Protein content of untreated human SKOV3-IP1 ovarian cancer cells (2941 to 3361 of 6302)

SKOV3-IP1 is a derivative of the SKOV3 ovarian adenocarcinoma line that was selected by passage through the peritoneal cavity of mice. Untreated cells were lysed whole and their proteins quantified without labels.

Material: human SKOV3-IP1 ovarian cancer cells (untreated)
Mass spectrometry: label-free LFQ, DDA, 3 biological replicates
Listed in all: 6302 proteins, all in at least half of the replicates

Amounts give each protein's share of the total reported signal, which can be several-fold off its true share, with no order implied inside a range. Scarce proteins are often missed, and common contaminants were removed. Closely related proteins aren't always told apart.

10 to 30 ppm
AAMDC
ABCC4
ABHD11
ABI2
ABLIM1
ACADS
ACBD5
ACSF2
ACSL4
ADI1
AGO1
AGPAT3
AK3
AKAP1
AKT1S1
ALG2
AMPD2
ANAPC1
AP1S2
ARHGEF12
ARHGEF18
ARID2
ARK2N
ARL6IP4
ARL6IP5
ARL8A
ARMC1
ARMC6
ARMC8
ASCC2
ASNS
ATP6AP1
ATP6AP2
ATP6V0A1
ATP6V1G1
AURKA
B3GAT3
BABAM1
BCAM
BCKDHA
BRCC3
BRI3BP
BRK1
BTAF1
C11orf68
C9orf78
CALCOCO2
CAMK2G
CASP6
CASP7
CAV2
CCDC137
CCDC43
CD2BP2
CD46
CDC40
CDC42BPA
CDK5
CEP131
CEP135
CHCHD2/CHCHD2P9
CHMP7
CISD1
CIZ1
CLNS1A
CLPTM1L
CNOT11
COG1
COG2
COMMD1
COMMD10
COMMD2
COMMD4
COPS7B
COQ9
CPNE2
CREBBP
CRLF3
CRNKL1
CRYAB
CRYBG2
CST3
CTCF
CTDP1
CTPS2
CYB5R4
DARS2
DCTD
DCTN4
DCUN1D1
DCXR
DDAH1
DDAH2
DENND10/DENND10P1
DGKA
DHPS
DIS3L2
DOCK5
DR1
DRAP1
DSC2
DTX3L
DUS3L
DYNLL2
EGLN1
EHMT1
EIF2B1
EIF4E2
ELP2
EMC2
ENDOG
EPG5
ERCC6L
ERLIN1
ERMP1
EXOC6B
EXOSC3
EXOSC4
EXOSC6
FAM107B
FAM114A2
FAM210A
FAR1
FBXO22
FHOD1
FIS1
FN1
FNBP1
FNDC3A
FRYL
FUCA2
GAK
GALM
GALNT1
GALT
GATD1
GEMIN4
GET4
GGCX
GHITM
GINS4
GLRX5
GMPR2
GOSR2
GPAT3
GRWD1
GSTM3
GTF2H1
GTPBP1
GUK1
HARS2
HEATR3
HIKESHI
HMCES
HMOX1
HPS6
HSPA12A
HSPA13
HSPA4L
HTATIP2
HTATSF1
HYPK
IAH1
IGBP1
IKBKB
ILVBL
INTS14
IQSEC1
IRF2BPL
ITGA5
ITGB3
ITSN2
KIF3A
KLC3
KRI1
KYAT3
L2HGDH
LAMB2
LAMP2
LAS1L
LIMCH1
LMF2
LMO7
LPCAT1
LRATD2
LRRC40
LRRC57
LSM14B
LTV1
LXN
MAN2A1
MAPRE2
MCFD2
MECP2
MED20
MED23
MED29
METTL1
MIA2
MIB1
MICOS13
MICU2
MLKL
MMAB
MOCS3
MORF4L2
MPI
MRPL10
MRPL17
MRPL19
MRPL2
MRPL20
MRPL28
MRPL43
MRPL48
MRPL50
MRPL58
MRPS18A
MRPS22
MRPS30
MRPS31
MRPS5
MRTFB
MTPAP
MYCBP2
MZT2B
NAGA
NBN
NCBP2
NDUFA3
NDUFB3
NDUFB4
NDUFB6
NDUFB9
NDUFV3
NECTIN2
NEDD4L
NID2
NIP7
NIPBL
NOL10
NOP10
NOS1
NPTN
NR3C1
NT5C2
NUBP1
NUDT1
NUDT2
NUF2
NUP58
NVL
NXN
OCC1
OCIAD2
OCLN
ODF2
OGFOD1
ORC4
OTUD4
PACSIN3
PADI2
PAIP2
PALM
PARD6B
PCID2
PCYT1A
PDP1
PDPR
PEX19/DCAF8
PGGT1B
PHACTR4
PHKB
PI4KA
PIGK
PIGT
PIH1D1
PIK3R1
PIP4K2B
PKD1
PKN1
PKP2
PLAA
PM20D2
PNKP
POLA2
POLD2
POLR2J2/POLR2J/POLR2J3
PPIC
PPIL3
PPIL4
PPM1A
PPP2R1B
PPP2R5A
PRAF2
PRC1
PRIM1
PRKAB1
PRKCD
PRPF38A
PRRC2B
PTPRJ
PURB
QRICH1
RAB11FIP5
RAB12
RAB3D
RAB4A
RAB8B
RANBP9
RBBP5
RBFOX2
RBIS
RBM42
RBMS1
REEP4
RGS10
RICTOR
RIDA
RING1
RIPK2
RPL37
RPP30
RTN4IP1
S100A3
SAAL1
SAMD9
SAR1B
SARG
SCO1
SCRN2
SDF2
SDSL
SEC24A
SEC61G
SEL1L
SEPTIN6
SERF2
SH3PXD2B
SHCBP1
SIPA1L3
SKA3
SKP2
SLC25A12
SLC26A2
SLC27A4
SLC35A4
SLC9A1
SMAP1
SMARCD1
SMG8
SMIM12
SNX4
SORBS2
SORL1
SPAG7
SPART
SPECC1
SPRYD4
SRCAP
SRFBP1
STK10
STK3
SUN1
SURF1
SURF6
SYNJ2BP
TAB1
TANC1
TBRG4
TCF25
TELO2
TFB2M
TGOLN2
TIA1
TIMELESS
TIMM9
TIMP2
TNPO3
TOM1
TOMM6
TOX4
TP53I3
TRANK1
TRIM26
TRIM56
TRIO
TRIP4
TTC27
TTK
TTN
TUBGCP3
TXNDC9
UBE2H
UBE2S
UBL7
UBR2
UBXN6
UCK2
UFSP2
UTP11
UTP3
VIRMA
VMP1
VTI1B
WAC
WASH3P/WASH2P/WASHC1/…
WASHC5
WASL
WDR26
WDR4
WDR74
WNK1
WRNIP1
XIRP2
YES1
YTHDC1
ZMYND8
ZNF281
ZNF622
ZRANB2